# Trypanosoma brucei Tb927.7.5020 – 60S ribosomal protein L19, putative

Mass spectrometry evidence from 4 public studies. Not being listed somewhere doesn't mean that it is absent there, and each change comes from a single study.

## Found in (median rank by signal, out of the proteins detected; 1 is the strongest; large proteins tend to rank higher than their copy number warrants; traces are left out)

- cultured cells  no. 130 of 3600 (3 studies, 120 to 470)
- bloodstream form  no. 300 of 3900 (1 study)

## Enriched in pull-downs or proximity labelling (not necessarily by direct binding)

- CARP3-BirA* proximity labelling vs control [streptavidin pull-downs from Trypanosoma brucei bloodstream forms]: 3.8x (n=3)